Title: Actin-1 (act-1) in Caenorhabditis elegans [P0DM41]

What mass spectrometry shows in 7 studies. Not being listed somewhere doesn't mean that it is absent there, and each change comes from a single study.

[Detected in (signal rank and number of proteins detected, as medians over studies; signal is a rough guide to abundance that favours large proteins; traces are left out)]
  gonad	rank 4 of 2500 (1 study)
  intestine	rank 13 of 2100 (1 study)
  young adult	rank 28 of 3300 (2 studies, 10 to 45)
  dauer larva	rank 160 of 3100 (1 study)
  larva	rank 490 of 3300 (1 study)
  whole animal	rank 420 of 1400 (2 studies, 35 to 810)

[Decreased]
  L3 larvae (exiting dauer) vs dauer larvae — whole daf-2(e1370) mutant Caenorhabditis elegans larvae — 4.7-fold (n=3)

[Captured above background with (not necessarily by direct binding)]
  TurboID::PRG-1 pull-down vs TurboID::PIE-1 3'UTR control — TurboID proximity-labelling pull-downs from adult Caenorhabditis elegans — 3.6-fold (n=3)